**Protein abundance in human VCaP prostate cancer cells after hormone deprivation and 14 h DMSO vehicle (rows 1–472 of 7084)**

VCaP is an androgen-sensitive human prostate cancer cell line that carries an amplified wild-type androgen receptor gene and also expresses the AR-V7 splice variant. The cells were kept for two days in hormone-deprived medium and then exposed to the DMSO vehicle alone for 14 hours. This is the untreated reference for experiments with the synthetic androgen R1881 and the androgen receptor antagonist darolutamide. Whole-cell lysates were digested with trypsin and measured by label-free mass spectrometry.

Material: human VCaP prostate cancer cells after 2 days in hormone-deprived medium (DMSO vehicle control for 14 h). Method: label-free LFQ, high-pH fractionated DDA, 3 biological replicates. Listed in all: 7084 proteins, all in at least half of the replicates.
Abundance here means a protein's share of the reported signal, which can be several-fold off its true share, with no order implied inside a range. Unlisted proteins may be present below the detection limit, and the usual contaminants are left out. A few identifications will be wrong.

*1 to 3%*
gene	protein_id	protein
ACTG1	P63261	Actin, cytoplasmic 2
H2BC17/H2BC3/H2BC21/…	P23527	Histone H2B type 1-O
H3-3A/H3-4/H3-5	P84243	Histone H3.3
H4C1	P62805	Histone H4
HSP90AB1	P08238	Heat shock protein HSP 90-beta

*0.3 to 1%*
gene_name	accession	description
ACP3	P15309	Prostatic acid phosphatase
ATP5F1A	P25705	ATP synthase F(1) complex subunit alpha, mitochondrial
ATP5F1B	P06576	ATP synthase F(1) complex subunit beta, mitochondrial
CALR	P27797	Calreticulin
CLTC	Q00610	Clathrin heavy chain 1
DYNC1H1	Q14204	Cytoplasmic dynein 1 heavy chain 1
EEF1A1	P68104	Elongation factor 1-alpha 1
ENO1	P06733	Alpha-enolase
FASN	P49327	Fatty acid synthase
FKBP4	Q02790	Peptidyl-prolyl cis-trans isomerase FKBP4
FLNB	O75369	Filamin-B
GAPDH	P04406	Glyceraldehyde-3-phosphate dehydrogenase
GPI	P06744	Glucose-6-phosphate isomerase
H1-0	P07305	Histone H1.0
H1-2	P16403	Histone H1.2
H2AC12/H2AC14/H2AJ/…	Q96KK5	Histone H2A type 1-H
HNRNPA1/HNRNPA1L2/HNRNPA1L3	P09651	Heterogeneous nuclear ribonucleoprotein A1
HNRNPA2B1	P22626	Heterogeneous nuclear ribonucleoproteins A2/B1
HNRNPK	P61978	Heterogeneous nuclear ribonucleoprotein K
HNRNPU	Q00839	Heterogeneous nuclear ribonucleoprotein U
HSP90AA1	P07900	Heat shock protein HSP 90-alpha
HSP90B1	P14625	Endoplasmin
HSPA5	P11021	Endoplasmic reticulum chaperone BiP
HSPA8	P11142	Heat shock cognate 71 kDa protein
HSPA9	P38646	Stress-70 protein, mitochondrial
HSPD1	P10809	60 kDa heat shock protein, mitochondrial
IDH2	P48735	Isocitrate dehydrogenase [NADP], mitochondrial
KRT18	P05783	Keratin, type I cytoskeletal 18
KRT8	P05787	Keratin, type II cytoskeletal 8
MDH2	P40926	Malate dehydrogenase, mitochondrial
NCL	P19338	Nucleolin
NME2	P22392	Nucleoside diphosphate kinase B
NPM1	P06748	Nucleophosmin
NUMA1	Q14980	Nuclear mitotic apparatus protein 1
P4HB	P07237	Protein disulfide-isomerase
PGK1	P00558	Phosphoglycerate kinase 1
PKM	P14618	Pyruvate kinase PKM
PPIA	P62937	Peptidyl-prolyl cis-trans isomerase A
PRKDC	P78527	DNA-dependent protein kinase catalytic subunit
SPTAN1	Q13813	Spectrin alpha chain, non-erythrocytic 1
STIP1	P31948	Stress-induced-phosphoprotein 1
TKT	P29401	Transketolase
TPI1	P60174	Triosephosphate isomerase
TUBA1B	P68363	Tubulin alpha-1B chain
TUBB4B	P68371	Tubulin beta-4B chain
YWHAE	P62258	14-3-3 protein epsilon
YWHAZ	P63104	14-3-3 protein zeta/delta

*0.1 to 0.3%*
gene	accession	protein_name
ACACA	Q13085	Acetyl-CoA carboxylase 1
ACAT1	P24752	Acetyl-CoA acetyltransferase, mitochondrial
ACTN4	O43707	Alpha-actinin-4
ALDOA	P04075	Fructose-bisphosphate aldolase A
CAND1	Q86VP6	Cullin-associated NEDD8-dissociated protein 1
CANX	P27824	Calnexin
CCT2	P78371	T-complex protein 1 subunit beta
CCT3	P49368	T-complex protein 1 subunit gamma
CCT4	P50991	T-complex protein 1 subunit delta
CCT6A	P40227	T-complex protein 1 subunit zeta
CCT8	P50990	T-complex protein 1 subunit theta
CFL1	P23528	Cofilin-1
CKB	P12277	Creatine kinase B-type
CNDP2	Q96KP4	Cytosolic non-specific dipeptidase
CS	O75390	Citrate synthase, mitochondrial
CSE1L	P55060	Exportin-2
DDX39B	Q13838	Spliceosome RNA helicase DDX39B
DHX9	Q08211	ATP-dependent RNA helicase A
DLD	P09622	Dihydrolipoyl dehydrogenase, mitochondrial
EEF1A2	Q05639	Elongation factor 1-alpha 2
EEF1G	P26641	Elongation factor 1-gamma
EEF2	P13639	Elongation factor 2
EIF4A1	P60842	Eukaryotic initiation factor 4A-I
ENSP00000286091.4	ENSP00000286091.4	
ENSP00000422319.1	ENSP00000422319.1	
ENSP00000485630.2	ENSP00000485630.2	
EPRS1	P07814	Bifunctional glutamate/proline--tRNA ligase
EZR	P15311	Ezrin
GANAB	Q14697	Neutral alpha-glucosidase AB
GCN1	Q92616	Stalled ribosome sensor GCN1
GDI2	P50395	Rab GDP dissociation inhibitor beta
GLUD1/GLUD2	P00367	Glutamate dehydrogenase 1, mitochondrial
H2BC9/H2BC18/H2BC4/…	Q93079	Histone H2B type 1-H
HADH	Q16836	Hydroxyacyl-coenzyme A dehydrogenase, mitochondrial
HADHA	P40939	Trifunctional enzyme subunit alpha, mitochondrial
HDGF	P51858	Hepatoma-derived growth factor
HMGB1	P09429	High mobility group protein B1
HMGB2	P26583	High mobility group protein B2
HNRNPA0	Q13151	Heterogeneous nuclear ribonucleoprotein A0
HNRNPA3	P51991	Heterogeneous nuclear ribonucleoprotein A3
HNRNPC	P07910	Heterogeneous nuclear ribonucleoproteins C1/C2
HNRNPD	Q14103	Heterogeneous nuclear ribonucleoprotein D0
HNRNPH1	P31943	Heterogeneous nuclear ribonucleoprotein H
HNRNPL	P14866	Heterogeneous nuclear ribonucleoprotein L
HNRNPM	P52272	Heterogeneous nuclear ribonucleoprotein M
HSPA1A/HSPA1B	P0DMV8	Heat shock 70 kDa protein 1A
HSPA4	P34932	Heat shock 70 kDa protein 4
HSPE1	P61604	10 kDa heat shock protein, mitochondrial
IDH1	O75874	Isocitrate dehydrogenase [NADP] cytoplasmic
ILF3	Q12906	Interleukin enhancer-binding factor 3
IMMT	Q16891	MICOS complex subunit MIC60
KPNB1	Q14974	Importin subunit beta-1
LDHA	P00338	L-lactate dehydrogenase A chain
LDHB	P07195	L-lactate dehydrogenase B chain
LMNB1	P20700	Lamin-B1
LRPPRC	P42704	Leucine-rich PPR motif-containing protein, mitochondrial
MACROH2A1	O75367	Core histone macro-H2A.1
MOB4	Q9Y3A3	MOB-like protein phocein
MYH10	P35580	Myosin-10
MYH9	P35579	Myosin-9
MYO6	Q9UM54	Unconventional myosin-VI
NDRG1	Q92597	Protein NDRG1
NONO	Q15233	Non-POU domain-containing octamer-binding protein
OLA1	Q9NTK5	Obg-like ATPase 1
OTUB1	Q96FW1	Ubiquitin thioesterase OTUB1
PABPC1	P11940	Polyadenylate-binding protein 1
PARK7	Q99497	Parkinson disease protein 7
PARP1	P09874	Poly [ADP-ribose] polymerase 1
PDIA3	P30101	Protein disulfide-isomerase A3
PEBP1	P30086	Phosphatidylethanolamine-binding protein 1
PHB1	P35232	Prohibitin 1
PHB2	Q99623	Prohibitin-2
PLEC	Q15149	Plectin
PPIB	P23284	Peptidyl-prolyl cis-trans isomerase B
PRDX1	Q06830	Peroxiredoxin-1
PRDX2	P32119	Peroxiredoxin-2
PRDX3	P30048	Thioredoxin-dependent peroxide reductase, mitochondrial
PRDX5	P30044	Peroxiredoxin-5, mitochondrial
PRDX6	P30041	Peroxiredoxin-6
PRPF8	Q6P2Q9	Pre-mRNA-processing-splicing factor 8
PTBP1	P26599	Polypyrimidine tract-binding protein 1
PTMA	P06454	Prothymosin alpha
RAB1A	P62820	Ras-related protein Rab-1A
RAD23B	P54727	UV excision repair protein RAD23 homolog B
RAN	P62826	GTP-binding nuclear protein Ran
RBMX	P38159	RNA-binding motif protein, X chromosome
RPL11	P62913	Large ribosomal subunit protein uL5
RPL26	P61254	Large ribosomal subunit protein uL24
RPL28	P46779	Large ribosomal subunit protein eL28
RPL3	P39023	Large ribosomal subunit protein uL3
RPL4	P36578	Large ribosomal subunit protein uL4
RPL6	Q02878	Large ribosomal subunit protein eL6
RPL7	P18124	Large ribosomal subunit protein uL30
RPL8	P62917	Large ribosomal subunit protein uL2
RPLP0	P05388	Large ribosomal subunit protein uL10
RPS18	P62269	Small ribosomal subunit protein uS13
RPS27A/UBA52	P62979	Ubiquitin-ribosomal protein eS31 fusion protein
RPS3	P23396	Small ribosomal subunit protein uS3
RPS4X	P62701	Small ribosomal subunit protein eS4, X isoform
RPS8	P62241	Small ribosomal subunit protein eS8
RPS9	P46781	Small ribosomal subunit protein uS4
SET	Q01105	Protein SET
SFPQ	P23246	Splicing factor, proline- and glutamine-rich
SLC25A3	Q00325	Solute carrier family 25 member 3
SLC25A6	P12236	ADP/ATP translocase 3
SNRNP200	O75643	U5 small nuclear ribonucleoprotein 200 kDa helicase
SPTBN1	Q01082	Spectrin beta chain, non-erythrocytic 1
SUMO2	P61956	Small ubiquitin-related modifier 2
SYNCRIP	O60506	Heterogeneous nuclear ribonucleoprotein Q
TALDO1	P37837	Transaldolase
TOP2B	Q02880	DNA topoisomerase 2-beta
TRIM28	Q13263	Transcription intermediary factor 1-beta
TXN	P10599	Thioredoxin
UBA1	P22314	Ubiquitin-like modifier-activating enzyme 1
UGDH	O60701	UDP-glucose 6-dehydrogenase
VCP	P55072	Transitional endoplasmic reticulum ATPase
VDAC1	P21796	Non-selective voltage-gated ion channel VDAC1
XRCC5	P13010	X-ray repair cross-complementing protein 5
XRCC6	P12956	X-ray repair cross-complementing protein 6
YWHAB	P31946	14-3-3 protein beta/alpha

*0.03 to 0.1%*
gene_name	accession	protein_name
ABCF1	Q8NE71	ATP-binding cassette sub-family F member 1
ACLY	P53396	ATP-citrate synthase
ACO2	Q99798	Aconitate hydratase, mitochondrial
ACSL3	O95573	Fatty acid CoA ligase Acsl3
ACSS1	Q9NUB1	Acetyl-coenzyme A synthetase 2-like, mitochondrial
ACTC1/ACTA1	P68032	Actin, alpha cardiac muscle 1
ADAR	P55265	Double-stranded RNA-specific adenosine deaminase
AGR2	O95994	Anterior gradient protein 2 homolog
AHCY	P23526	Adenosylhomocysteinase
AHNAK	Q09666	Neuroblast differentiation-associated protein AHNAK
AHSA1	O95433	Activator of 90 kDa heat shock protein ATPase homolog 1
AIFM1	O95831	Apoptosis-inducing factor 1, mitochondrial
ALDH1B1	P30837	Aldehyde dehydrogenase X, mitochondrial
ALDH6A1	Q02252	Methylmalonate-semialdehyde/malonate-semialdehyde dehydrogenase [acylating], mitochondrial
ALDH7A1	P49419	Alpha-aminoadipic semialdehyde dehydrogenase
ANP32A	P39687	Acidic leucine-rich nuclear phosphoprotein 32 family member A
ANP32B	Q92688	Acidic leucine-rich nuclear phosphoprotein 32 family member B
ANXA5	P08758	Annexin A5
ANXA7	P20073	Annexin A7
APEX1	P27695	DNA repair nuclease/redox regulator APEX1
ARF3/ARF1	P61204	ADP-ribosylation factor 3
ATAD3A	Q9NVI7	ATPase family AAA domain-containing protein 3A
ATIC	P31939	Bifunctional purine biosynthesis protein ATIC
ATP1A1	P05023	Sodium/potassium-transporting ATPase subunit alpha-1
ATP2A2	P16615	Sarcoplasmic/endoplasmic reticulum calcium ATPase 2
ATP5F1C	P36542	ATP synthase F(1) complex subunit gamma, mitochondrial
ATP5ME	P56385	ATP synthase F(0) complex subunit e, mitochondrial
ATP5PB	P24539	ATP synthase peripheral stalk subunit b, mitochondrial
ATP5PD	O75947	ATP synthase peripheral stalk subunit d, mitochondrial
ATP5PO	P48047	ATP synthase peripheral stalk subunit OSCP, mitochondrial
BANF1	O75531	Barrier-to-autointegration factor
BCAM	P50895	Basal cell adhesion molecule
BLTP3A	Q6BDS2	Bridge-like lipid transfer protein family member 3A
CAD	P27708	Multifunctional protein CAD
CAPZA1	P52907	F-actin-capping protein subunit alpha-1
CAPZB	P47756	F-actin-capping protein subunit beta
CBS	P35520	Cystathionine beta-synthase
CBX1	P83916	Chromobox protein homolog 1
CBX3	Q13185	Chromobox protein homolog 3
CCAR2	Q8N163	Cell cycle and apoptosis regulator protein 2
CCT5	P48643	T-complex protein 1 subunit epsilon
CCT7	Q99832	T-complex protein 1 subunit eta
CHD4	Q14839	Chromodomain-helicase-DNA-binding protein 4
CKMT1A	P12532	Creatine kinase U-type, mitochondrial
CLIC1	O00299	Chloride intracellular channel protein 1
CMBL	Q96DG6	Carboxymethylenebutenolidase homolog
COPA	P53621	Coatomer subunit alpha
COPB1	P53618	Coatomer subunit beta
COPG1	Q9Y678	Coatomer subunit gamma-1
CORO1B	Q9BR76	Coronin-1B
CSTB	P04080	Cystatin-B
CTNNA1	P35221	Catenin alpha-1
CTNNB1	P35222	Catenin beta-1
CTNND1	O60716	Catenin delta-1
CTSD	P07339	Cathepsin D
DDB1	Q16531	DNA damage-binding protein 1
DDT/DDTL	P30046	D-dopachrome decarboxylase
DDX1	Q92499	ATP-dependent RNA helicase DDX1
DDX17	Q92841	Probable ATP-dependent RNA helicase DDX17
DDX21	Q9NR30	Nucleolar RNA helicase 2
DDX3X	O00571	ATP-dependent RNA helicase DDX3X
DDX5	P17844	Probable ATP-dependent RNA helicase DDX5
DHRS7	Q9Y394	Dehydrogenase/reductase SDR family member 7
DHX15	O43143	ATP-dependent RNA helicase DHX15
DKC1	O60832	H/ACA ribonucleoprotein complex subunit DKC1
DOP1B	Q9Y3R5	Protein DOP1B
ECH1	Q13011	Delta(3,5)-Delta(2,4)-dienoyl-CoA isomerase, mitochondrial
ECHS1	P30084	Enoyl-CoA hydratase, mitochondrial
EFTUD2	Q15029	116 kDa U5 small nuclear ribonucleoprotein component
EIF2S1	P05198	Eukaryotic translation initiation factor 2 subunit 1
EIF2S3/EIF2S3B	P41091	Eukaryotic translation initiation factor 2 subunit 3
EIF3A	Q14152	Eukaryotic translation initiation factor 3 subunit A
EIF4B	P23588	Eukaryotic translation initiation factor 4B
EIF4G1	Q04637	Eukaryotic translation initiation factor 4 gamma 1
EIF4H	Q15056	Eukaryotic translation initiation factor 4H
EIF5A/EIF5AL1	P63241	Eukaryotic translation initiation factor 5A-1
ELAVL1	Q15717	ELAV-like protein 1
ENSP00000216605.8	ENSP00000216605.8	
ENSP00000269349.3	ENSP00000269349.3	
ENSP00000339889.5	ENSP00000339889.5	
ENSP00000357555.4	ENSP00000357555.4	
ENSP00000407602.2	ENSP00000407602.2	
ENSP00000437593.1	ENSP00000437593.1	
ENSP00000466134.1	ENSP00000466134.1	
ENSP00000492441.1	ENSP00000492441.1	
ERGIC1	Q969X5	Endoplasmic reticulum-Golgi intermediate compartment protein 1
ETFA	P13804	Electron transfer flavoprotein subunit alpha, mitochondrial
ETFB	P38117	Electron transfer flavoprotein subunit beta
EWSR1	Q01844	RNA-binding protein EWS
FARSB	Q9NSD9	Phenylalanine--tRNA ligase beta subunit
FBL	P22087	rRNA 2'-O-methyltransferase fibrillarin
FH	P07954	Fumarate hydratase, mitochondrial
FKBP3	Q00688	Peptidyl-prolyl cis-trans isomerase FKBP3
FUBP1	Q96AE4	Far upstream element-binding protein 1
G3BP1	Q13283	Ras GTPase-activating protein-binding protein 1
GART	P22102	Trifunctional purine biosynthetic protein adenosine-3
GLO1	Q04760	Lactoylglutathione lyase
GLOD4	Q9HC38	Glyoxalase domain-containing protein 4
GOT2	P00505	Aspartate aminotransferase, mitochondrial
GTF2I	P78347	General transcription factor II-I
H2AZ2/H2AZ1	Q71UI9	Histone H2A.V
H3-7	Q5TEC6	Histone H3-7
HADHB	P55084	Trifunctional enzyme subunit beta, mitochondrial
HDLBP	Q00341	Vigilin
HK1	P19367	Hexokinase-1
HMGN1	P05114	Non-histone chromosomal protein HMG-14
HNRNPF	P52597	Heterogeneous nuclear ribonucleoprotein F
HNRNPH3	P31942	Heterogeneous nuclear ribonucleoprotein H3
HNRNPR	O43390	Heterogeneous nuclear ribonucleoprotein R
HNRNPUL1	Q9BUJ2	Heterogeneous nuclear ribonucleoprotein U-like protein 1
HP1BP3	Q5SSJ5	Heterochromatin protein 1-binding protein 3
HSD17B4	P51659	Peroxisomal multifunctional enzyme type 2
HYOU1	Q9Y4L1	Hypoxia up-regulated protein 1
IDH3B	O43837	Isocitrate dehydrogenase [NAD] subunit beta, mitochondrial
ILF2	Q12905	Interleukin enhancer-binding factor 2
IMPDH2	P12268	Inosine-5'-monophosphate dehydrogenase 2
IPO5	O00410	Importin-5
IQGAP1	P46940	Ras GTPase-activating-like protein IQGAP1
IQGAP2	Q13576	Ras GTPase-activating-like protein IQGAP2
KARS1	Q15046	Lysine--tRNA ligase
KHSRP	Q92945	Far upstream element-binding protein 2
KIF5B	P33176	Kinesin-1 heavy chain
KRT19	P08727	Keratin, type I cytoskeletal 19
KTN1	Q86UP2	Kinectin
LIMA1	Q9UHB6	LIM domain and actin-binding protein 1
LMNA	P02545	Prelamin-A/C
LMNB2	Q03252	Lamin-B2
LONP1	P36776	Lon protease homolog, mitochondrial
LRRFIP1	Q32MZ4	Leucine-rich repeat flightless-interacting protein 1
MACROH2A2	Q9P0M6	Core histone macro-H2A.2
MAGED2	Q9UNF1	Melanoma-associated antigen D2
MARCKS	P29966	Myristoylated alanine-rich C-kinase substrate
MARCKSL1	P49006	MARCKS-related protein
MCM6	Q14566	DNA replication licensing factor MCM6
MCM7	P33993	DNA replication licensing factor MCM7
MIA3	Q5JRA6	Transport and Golgi organization protein 1 homolog
MIF	P14174	Macrophage migration inhibitory factor
MT-CO2	P00403	Cytochrome c oxidase subunit 2
MTDH	Q86UE4	Protein LYRIC
MYBBP1A	Q9BQG0	Myb-binding protein 1A
MYO1C	O00159	Unconventional myosin-Ic
NAPA	P54920	Alpha-soluble NSF attachment protein
NDUFS1	P28331	NADH-ubiquinone oxidoreductase 75 kDa subunit, mitochondrial
NOLC1	Q14978	Nucleolar and coiled-body phosphoprotein 1
NOP56	O00567	Nucleolar protein 56
NOP58	Q9Y2X3	Nucleolar protein 58
NPEPPS	P55786	Puromycin-sensitive aminopeptidase
NSF	P46459	Vesicle-fusing ATPase
NSUN2	Q08J23	RNA cytosine C(5)-methyltransferase NSUN2
OGDH	Q02218	2-oxoglutarate dehydrogenase complex component E1
OXCT1	P55809	Succinyl-CoA:3-ketoacid coenzyme A transferase 1, mitochondrial
PA2G4	Q9UQ80	Proliferation-associated protein 2G4
PAICS	P22234	Bifunctional phosphoribosylaminoimidazole carboxylase/phosphoribosylaminoimidazole succinocarboxamide synthetase
PCBP1	Q15365	Poly(rC)-binding protein 1
PCBP2	Q15366	Poly(rC)-binding protein 2
PCMT1	P22061	Protein-L-isoaspartate(D-aspartate) O-methyltransferase
PCNP	Q8WW12	PEST proteolytic signal-containing nuclear protein
PDCD6IP	Q8WUM4	Programmed cell death 6-interacting protein
PDHB	P11177	Pyruvate dehydrogenase E1 component subunit beta, mitochondrial
PDIA6	Q15084	Protein disulfide-isomerase A6
PDS5A	Q29RF7	Sister chromatid cohesion protein PDS5 homolog A
PFKM	P08237	ATP-dependent 6-phosphofructokinase, muscle type
PFN1	P07737	Profilin-1
PGAM1	P18669	Phosphoglycerate mutase 1
PGD	P52209	6-phosphogluconate dehydrogenase, decarboxylating
PPA1	Q15181	Inorganic pyrophosphatase
PPP2R1A	P30153	Serine/threonine-protein phosphatase 2A 65 kDa regulatory subunit A alpha isoform
PRKAR2A	P13861	cAMP-dependent protein kinase type II-alpha regulatory subunit
PRMT1	Q99873	Protein arginine N-methyltransferase 1
PRPF6	O94906	Pre-mRNA-processing factor 6
PRUNE2	Q8WUY3	Protein prune homolog 2
PSIP1	O75475	PC4 and SFRS1-interacting protein
PSMA1	P25786	Proteasome subunit alpha type-1
PSMA7	O14818	Proteasome subunit alpha type-7
PSMC4	P43686	26S proteasome regulatory subunit 6B
PSMD11	O00231	26S proteasome non-ATPase regulatory subunit 11
PSMD13	Q9UNM6	26S proteasome non-ATPase regulatory subunit 13
PSMD2	Q13200	26S proteasome non-ATPase regulatory subunit 2
PSMD3	O43242	26S proteasome non-ATPase regulatory subunit 3
PSMD6	Q15008	26S proteasome non-ATPase regulatory subunit 6
PSPC1	Q8WXF1	Paraspeckle component 1
PTGR1	Q14914	Prostaglandin reductase 1
PTMS	P20962	Parathymosin
PYCR1	P32322	Pyrroline-5-carboxylate reductase 1, mitochondrial
QARS1	P47897	Glutamine--tRNA ligase
RAB10	P61026	Ras-related protein Rab-10
RAB11B	Q15907	Ras-related protein Rab-11B
RAB14	P61106	Ras-related protein Rab-14
RACK1	P63244	Small ribosomal subunit protein RACK1
RAD50	Q92878	DNA repair protein RAD50
RALY	Q9UKM9	RNA-binding protein Raly
RANBP1	P43487	Ran-specific GTPase-activating protein
RARS1	P54136	Arginine--tRNA ligase, cytoplasmic
RBBP4	Q09028	Histone-binding protein RBBP4
RBM14	Q96PK6	RNA-binding protein 14
RDH11	Q8TC12	Retinol dehydrogenase 11
RHOA	P61586	Transforming protein RhoA
RPL10A	P62906	Large ribosomal subunit protein uL1
RPL13	P26373	Large ribosomal subunit protein eL13
RPL15	P61313	Large ribosomal subunit protein eL15
RPL17	P18621	Large ribosomal subunit protein uL22
RPL18	Q07020	Large ribosomal subunit protein eL18
RPL18A	Q02543	Large ribosomal subunit protein eL20
RPL21	P46778	Large ribosomal subunit protein eL21
RPL23A	P62750	Large ribosomal subunit protein uL23
RPL24	P83731	Large ribosomal subunit protein eL24
RPL27	P61353	Large ribosomal subunit protein eL27
RPL31	P62899	Large ribosomal subunit protein eL31
RPL38	P63173	Large ribosomal subunit protein eL38
RPL5	P46777	Large ribosomal subunit protein uL18
RPL7A	P62424	Large ribosomal subunit protein eL8
RPLP2	P05387	Large ribosomal subunit protein P2
RPN1	P04843	Dolichyl-diphosphooligosaccharide--protein glycosyltransferase subunit 1
RPN2	P04844	Dolichyl-diphosphooligosaccharide--protein glycosyltransferase subunit 2
RPS11	P62280	Small ribosomal subunit protein uS17
RPS13	P62277	Small ribosomal subunit protein uS15
RPS16	P62249	Small ribosomal subunit protein uS9
RPS19	P39019	Small ribosomal subunit protein eS19
RPS2	P15880	Small ribosomal subunit protein uS5
RPS3A	P61247	Small ribosomal subunit protein eS1
RPS7	P62081	Small ribosomal subunit protein eS7
RPSA	P08865	Small ribosomal subunit protein uS2
RSL1D1	O76021	Ribosomal L1 domain-containing protein 1
RTCB	Q9Y3I0	RNA-splicing ligase RtcB homolog
RUVBL1	Q9Y265	RuvB-like 1
RUVBL2	Q9Y230	RuvB-like 2
S100A11	P31949	Protein S100-A11
SAE1	Q9UBE0	SUMO-activating enzyme subunit 1
SAFB	Q15424	Scaffold attachment factor B1
SARG	Q9BW04	Specifically androgen-regulated gene protein
SCARB2	Q14108	Lysosome membrane protein 2
SCP2	P22307	Sterol carrier protein 2
SEC31A	O94979	Protein transport protein Sec31A
SEPTIN9	Q9UHD8	Septin-9
SERBP1	Q8NC51	SERPINE1 mRNA-binding protein 1
SF3A1	Q15459	Splicing factor 3A subunit 1
SF3B1	O75533	Splicing factor 3B subunit 1
SF3B2	Q13435	Splicing factor 3B subunit 2
SF3B3	Q15393	Splicing factor 3B subunit 3
SHMT2	P34897	Serine hydroxymethyltransferase, mitochondrial
SLC25A1	P53007	Tricarboxylate transport protein, mitochondrial
SLC25A13	Q9UJS0	Electrogenic aspartate/glutamate antiporter SLC25A13, mitochondrial
SMARCA5	O60264	SWI/SNF-related matrix-associated actin-dependent regulator of chromatin subfamily A member 5
SMARCC2	Q8TAQ2	SWI/SNF complex subunit SMARCC2
SMC1A	Q14683	Structural maintenance of chromosomes protein 1A
SMC3	Q9UQE7	Structural maintenance of chromosomes protein 3
SND1	Q7KZF4	Staphylococcal nuclease domain-containing protein 1
SNRNP70	P08621	U1 small nuclear ribonucleoprotein 70 kDa
SNRPA	P09012	U1 small nuclear ribonucleoprotein A
SNRPB/SNRPN	P14678	Small nuclear ribonucleoprotein-associated proteins B and B'
SNRPD2	P62316	Small nuclear ribonucleoprotein Sm D2
SOD1	P00441	Superoxide dismutase [Cu-Zn]
SORD	Q00796	Sorbitol dehydrogenase
SPTBN2	O15020	Spectrin beta chain, non-erythrocytic 2
SRRT	Q9BXP5	Serrate RNA effector molecule homolog
SRSF1	Q07955	Serine/arginine-rich splicing factor 1
SRSF3	P84103	Serine/arginine-rich splicing factor 3
SRSF6	Q13247	Serine/arginine-rich splicing factor 6
SRSF9	Q13242	Serine/arginine-rich splicing factor 9
SSB	P05455	Lupus La protein
ST13	P50502	Hsc70-interacting protein
STMN1	P16949	Stathmin
STOML2	Q9UJZ1	Stomatin-like protein 2, mitochondrial
SUB1	P53999	Activated RNA polymerase II transcriptional coactivator p15
SUCLG2	Q96I99	Succinate--CoA ligase [GDP-forming] subunit beta, mitochondrial
TARDBP	Q13148	TAR DNA-binding protein 43
TBCA	O75347	Tubulin-specific chaperone A
TBCB	Q99426	Tubulin-folding cofactor B
TCP1	P17987	T-complex protein 1 subunit alpha
TFRC	P02786	Transferrin receptor protein 1
THRAP3	Q9Y2W1	Thyroid hormone receptor-associated protein 3
TLN1	Q9Y490	Talin-1
TMPO	P42166	Lamina-associated polypeptide 2, isoform alpha
TOP1	P11387	DNA topoisomerase 1
TPM1	P09493	Tropomyosin alpha-1 chain
TPM3	P06753	Tropomyosin alpha-3 chain
TPM4	P67936	Tropomyosin alpha-4 chain
TPR	P12270	Nucleoprotein TPR
TRA2B	P62995	Transformer-2 protein homolog beta
TRAP1	Q12931	Heat shock protein 75 kDa, mitochondrial
TTLL12	Q14166	Tubulin--tyrosine ligase-like protein 12
TUBB	P07437	Tubulin beta chain
TUFM	P49411	Elongation factor Tu, mitochondrial
UBA2	Q9UBT2	SUMO-activating enzyme subunit 2
UBE2L3	P68036	Ubiquitin-conjugating enzyme E2 L3
UBE2N	P61088	Ubiquitin-conjugating enzyme E2 N
UPF1	Q92900	Regulator of nonsense transcripts 1
UQCRC2	P22695	Cytochrome b-c1 complex subunit 2, mitochondrial
USO1	O60763	General vesicular transport factor p115
USP14	P54578	Ubiquitin carboxyl-terminal hydrolase 14
USP5	P45974	Ubiquitin carboxyl-terminal hydrolase 5
UTRN	P46939	Utrophin
VARS1	P26640	Valine--tRNA ligase
VDAC2	P45880	Non-selective voltage-gated ion channel VDAC2
VPS35	Q96QK1	Vacuolar protein sorting-associated protein 35
XPO1	O14980	Exportin-1
YBX1	P67809	Y-box-binding protein 1
YBX3	P16989	Y-box-binding protein 3
YWHAG	P61981	14-3-3 protein gamma
YWHAQ	P27348	14-3-3 protein theta

Prostatic acid phosphatase, a classic prostate secretory enzyme, ranks among the most abundant proteins even without added androgen. Keratins 8 and 18, typical of luminal epithelial cells, are also high. Otherwise the top of the list is the usual core of a cultured-cell proteome: histones, cytoskeletal actin and tubulin, HSP90 and HSP70 chaperones, and glycolytic enzymes such as GAPDH, triosephosphate isomerase and enolase. Values are each protein's share of the total protein signal in the sample, not absolute amounts.